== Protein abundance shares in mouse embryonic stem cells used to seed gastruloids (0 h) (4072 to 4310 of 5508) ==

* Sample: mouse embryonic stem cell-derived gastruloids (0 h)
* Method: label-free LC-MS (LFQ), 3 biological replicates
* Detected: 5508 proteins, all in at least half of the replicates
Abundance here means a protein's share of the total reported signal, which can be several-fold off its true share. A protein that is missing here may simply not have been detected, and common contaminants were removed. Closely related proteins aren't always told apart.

rank	gene name	protein id	share (ppm)	seen in
4072	Rpl37	Q9D823	11	3/3
4073	Selenot	P62342	11	3/3
4074	Gtf2h1	Q9DBA9	11	3/3
4075	Rras	P10833	11	3/3
4076	Pex16	Q91XC9	11	3/3
4077	Traf4	Q61382	11	3/3
4078	Akap13	E9Q394	11	3/3
4079	Rabggtb	P53612	11	3/3
4080	Apmap	Q9D7N9	11	2/3
4081	Cul4a	Q3TCH7	11	3/3
4082	Psmd10	Q9Z2X2	11	2/3
4083	Dyrk1a	Q61214	11	3/3
4084	Nbas	E9Q411	11	3/3
4085	QNG1	G3X8U3	11	3/3
4086	Gripap1	Q8VD04	11	3/3
4087	Fyttd1	Q91Z49	11	3/3
4088	Ess2	O70279	11	3/3
4089	Kit	P05532	11	3/3
4090	Mnd1	Q8K396	11	3/3
4091	Lhpp	Q9D7I5	11	3/3
4092	Dctn6	Q9WUB4	11	3/3
4093	Gstt2	Q61133	11	3/3
4094	Tmem126a	Q9D8Y1	11	2/3
4095	Pex13	Q9D0K1	11	3/3
4096	Ube2q1	Q7TSS2	11	3/3
4097	Mycbp2	Q7TPH6	11	3/3
4098	Med15	Q924H2	11	3/3
4099	Slc27a3	O88561	11	3/3
4100	Marf1	Q8BJ34	11	3/3
4101	Txndc15	Q6P6J9	11	3/3
4102	Ptdss2	Q9Z1X2	11	3/3
4103	Timm29	Q8BGX2	11	3/3
4104	Cyfip2	Q5SQX6	11	3/3
4105	Pcyt1a	P49586	11	3/3
4106	Ppp1r9b	Q6R891	10	3/3
4107	Kank2	Q8BX02	10	3/3
4108	Papss1	Q60967	10	2/3
4109	Haus7	Q8BKT8	10	3/3
4110	Ndufs7	Q9DC70	10	3/3
4111	Tom1l1	Q923U0	10	3/3
4112	Brk1	Q91VR8	10	3/3
4113	Ppp3ca	P63328	10	3/3
4114	Pole2	O54956	10	2/3
4115	Otud5	Q3U2S4	10	3/3
4116	Vps26c	O35075	10	3/3
4117	H2-K1	P01901	10	3/3
4118	Rbp1	Q00915	10	2/3
4119	Elovl1	Q9JLJ5	10	3/3
4120	Meaf6	Q2VPQ9	10	3/3
4121	Cldn4	O35054	10	3/3
4122	Acot8	P58137	10	3/3
4123	Bpnt2	Q80V26	10	2/3
4124	Dtd1	Q9DD18	10	3/3
4125	Aebp2	Q9Z248	10	3/3
4126	Gmnn	O88513	10	3/3
4127	Flad1	Q8R123	10	3/3
4128	Trmt10a	Q8C1Z8	10	3/3
4129	Arhgef18	Q6P9R4	10	3/3
4130	Fastkd5	Q7TMV3	10	3/3
4131	Chmp4c	Q9D7F7	10	3/3
4132	Phactr4	Q501J7	10	3/3
4133	Plekha1	Q8BUL6	10	3/3
4134	Maea	Q4VC33	10	3/3
4135	Tex30	Q3TUU5	10	3/3
4136	Spice1	Q8C804	10	3/3
4137	Nek1	P51954	10	3/3
4138	Zcrb1	Q9CZ96	10	3/3
4139	Selenof	Q9ERR7	10	3/3
4140	Mis18bp1	Q80WQ8	10	3/3
4141	Zfyve1	Q810J8	10	3/3
4142	Tmem167a	Q9CR64	10	2/3
4143	H2ax	P27661	10	3/3
4144	Khdc3	Q9CWU5	10	3/3
4145	Casp6	O08738	10	3/3
4146	Aagab	Q8R2R3	10	3/3
4147	Nrk	Q9R0G8	10	3/3
4148	5730455P16Rik	Q9CYI0	10	3/3
4149	Rimoc1	Q8BR90	10	3/3
4150	Rbis	Q0VG62	10	3/3
4151	Vps18	Q8R307	10	3/3
4152	Kyat3	Q71RI9	10	3/3
4153	Haus2	Q9CQS9	10	3/3
4154	Gphn	Q8BUV3	10	3/3
4155	Cog6	Q8R3I3	10	3/3
4156	Mrpl41	Q9CQN7	10	2/3
4157	Tsen15	Q8R3W5	10	3/3
4158	Rsbn1	Q80T69	10	3/3
4159	Cd109	Q8R422	10	3/3
4160	Tent4b	Q68ED3	10	3/3
4161	Appbp2	Q9DAX9	10	3/3
4162	Smad5	P97454	10	3/3
4163	Csnk1g1	Q8BTH8	10	3/3
4164	Tusc3	Q8BTV1	10	3/3
4165	Cdk6	Q64261	10	3/3
4166	Pten	O08586	10	2/3
4167	Pip4k2c	Q91XU3	10	3/3
4168	Palm	Q9Z0P4	10	3/3
4169	Rpia	P47968	10	3/3
4170	Setd6	Q9CWY3	10	3/3
4171	Cript	O70333	10	2/3
4172	Rbms1	Q91W59	10	3/3
4173	Jagn1	Q5XKN4	10	3/3
4174	Haus8	Q99L00	10	3/3
4175	Dda1	Q9D9Z5	9.9	3/3
4176	Siae	P70665	9.9	2/3
4177	Foxk1	P42128	9.9	3/3
4178	Synrg	Q5SV85	9.9	3/3
4179	Nek3	Q9R0A5	9.9	3/3
4180	Nme3	Q9WV85	9.9	3/3
4181	Ntan1	Q64311	9.9	3/3
4182	Cks1b	P61025	9.9	2/3
4183	Esco2	Q8CIB9	9.9	3/3
4184	Rad54l2	Q99NG0	9.9	3/3
4185	Clasrp	Q8CFC7	9.9	3/3
4186	Lsm1	Q8VC85	9.9	3/3
4187	Agrn	A2ASQ1	9.9	3/3
4188	Usf1	Q61069	9.9	3/3
4189	Gca	Q8VC88	9.8	2/3
4190	Dffa	O54786	9.8	2/3
4191	Nedd1	P33215	9.8	3/3
4192	Polr2j	O08740	9.8	3/3
4193	Zfp217	Q3U0X6	9.8	3/3
4194	Tbc1d10a	P58802	9.8	3/3
4195	Hmces	Q8R1M0	9.8	3/3
4196	Arhgap32	Q811P8	9.8	3/3
4197	Ttc9c	Q810A3	9.8	3/3
4198	Patl1	Q3TC46	9.8	3/3
4199	Q6PIU9	Q6PIU9	9.8	3/3
4200	Chp1	P61022	9.8	3/3
4201	Zdhhc13	Q9CWU2	9.8	3/3
4202	Akt2	Q60823	9.8	3/3
4203	Kif1c	O35071	9.7	3/3
4204	Mettl6	Q8BVH9	9.7	3/3
4205	Eif4ebp1	Q60876	9.7	2/3
4206	Rab8b	P61028	9.7	3/3
4207	Pias2	Q8C5D8	9.7	3/3
4208	Pex1	Q5BL07	9.7	3/3
4209	Stam	P70297	9.7	3/3
4210	Pcgf2	P23798	9.7	3/3
4211	Scaf4	Q7TSH6	9.7	3/3
4212	Ivd	Q9JHI5	9.7	3/3
4213	Bag1	Q60739	9.6	3/3
4214	Mindy3	Q9CV28	9.6	3/3
4215	Armcx2	Q6A058	9.6	2/3
4216	Nsmce1	Q9D720	9.6	3/3
4217	Hm13	Q9D8V0	9.6	3/3
4218	Rbm38/Rbm24	Q62176	9.6	3/3
4219	Rpp14	Q9CQH8	9.6	3/3
4220	Faim	Q9WUD8	9.6	3/3
4221	Ormdl1	Q921I0	9.6	3/3
4222	Mecp2	Q9Z2D6	9.6	3/3
4223	Abi2	P62484	9.6	3/3
4224	Ehhadh	Q9DBM2	9.6	3/3
4225	Kctd5	Q8VC57	9.6	3/3
4226	Gins3	Q9CY94	9.6	3/3
4227	Atg4b	Q8BGE6	9.5	3/3
4228	Ascc1	Q9D8Z1	9.5	3/3
4229	Nup62cl	A2AG10	9.5	3/3
4230	Dpcd	Q8BPA8	9.5	3/3
4231	Pdcd2l	Q8C5N5	9.5	3/3
4232	Ifi30	Q9ESY9	9.5	3/3
4233	Aim2	Q91VJ1	9.5	3/3
4234	Fhip1b	Q3U2I3	9.5	3/3
4235	Paxip1	Q6NZQ4	9.5	3/3
4236	Def6	Q8C2K1	9.4	2/3
4237	Akap10	O88845	9.4	3/3
4238	Amdhd2	Q8JZV7	9.4	3/3
4239	Rigi	Q6Q899	9.4	3/3
4240	Mrpl27	Q99N92	9.4	3/3
4241	Trappc1	Q5NCF2	9.4	3/3
4242	Zfp185	A2BI37	9.4	3/3
4243	Uqcc1	Q9CWU6	9.4	3/3
4244	Ubn2	Q80WC1	9.4	3/3
4245	Hira	Q61666	9.4	3/3
4246	Dis3l2	Q8CI75	9.4	3/3
4247	Yeats2	Q3TUF7	9.4	3/3
4248	Vma22	Q8VE99	9.3	3/3
4249	Cbr4	Q91VT4	9.3	3/3
4250	Rnf214	Q8BFU3	9.3	3/3
4251	Slc25a24	Q8BMD8	9.3	3/3
4252	Iqgap3	F8VQ29	9.3	3/3
4253	Cmc1	Q9CPZ8	9.3	3/3
4254	Parva	Q9EPC1	9.3	3/3
4255	Sbf1	Q6ZPE2	9.3	3/3
4256	Hmg20a	Q9DC33	9.3	2/3
4257	Nat9	Q3UG98	9.3	3/3
4258	Smap2	Q7TN29	9.3	3/3
4259	Rnf25	Q9QZR0	9.3	3/3
4260	Tonsl	Q6NZL6	9.3	3/3
4261	Ulk1	O70405	9.3	3/3
4262	Smarcc2	Q6PDG5	9.3	3/3
4263	Ankzf1	Q80UU1	9.3	3/3
4264	Dmtn	Q9WV69	9.2	3/3
4265	Minpp1	Q9Z2L6	9.2	3/3
4266	Vps37b	Q8R0J7	9.2	3/3
4267	Egfr	Q01279	9.2	3/3
4268	Pdp2	Q504M2	9.2	3/3
4269	Ccdc127	Q3TC33	9.2	3/3
4270	Ptgis	O35074	9.2	3/3
4271	Znf451	Q8C0P7	9.2	3/3
4272	Fgd1	P52734	9.2	3/3
4273	Rmdn3	Q3UJU9	9.2	3/3
4274	Mtmr12	Q80TA6	9.2	3/3
4275	Erlec1	Q8VEH8	9.2	3/3
4276	Rnf138	Q9CQE0	9.2	3/3
4277	Commd10	Q8JZY2	9.2	3/3
4278	Pals1	Q9JLB2	9.2	3/3
4279	Rtn4ip1	Q924D0	9.2	3/3
4280	Nt5dc1	Q8C5P5	9.2	3/3
4281	Thy1	P01831	9.1	3/3
4282	Commd4	Q9CQ02	9.1	3/3
4283	Mtco1	P00397	9.1	2/3
4284	Prr12	E9PYL2	9.1	3/3
4285	Coq6	Q8R1S0	9.1	3/3
4286	Eya3	P97480	9.1	2/3
4287	Fbxo42	Q6PDJ6	9.1	3/3
4288	Ccn1	P18406	9.1	3/3
4289	Elmo1	Q8BPU7	9.1	3/3
4290	Mtmr2	Q9Z2D1	9.1	3/3
4291	Sfxn3	Q91V61	9	2/3
4292	Dtx3l	Q3UIR3	9	3/3
4293	Rmnd5a	Q80YQ8	9	3/3
4294	Tead1	P30051	9	3/3
4295	Epb41l1	Q9Z2H5	9	3/3
4296	Polr3f	Q921X6	9	3/3
4297	Nsmce3	Q9CPR8	9	3/3
4298	Trip6	Q9Z1Y4	9	3/3
4299	Atg7	Q9D906	9	3/3
4300	Yju2	Q9D6J3	9	3/3
4301	Wwp2	Q9DBH0	9	3/3
4302	Snupn	Q80W37	8.9	3/3
4303	Mcrip1	Q3UGS4	8.9	3/3
4304	Dab2	P98078	8.9	3/3
4305	Stx18	Q8VDS8	8.9	3/3
4306	Bag2	Q91YN9	8.9	3/3
4307	Mcm10	Q0VBD2	8.9	3/3
4308	Mettl5	Q8K1A0	8.9	3/3
4309	Hus1	Q8BQY8	8.9	3/3
4310	Nfkb2	Q9WTK5	8.9	3/3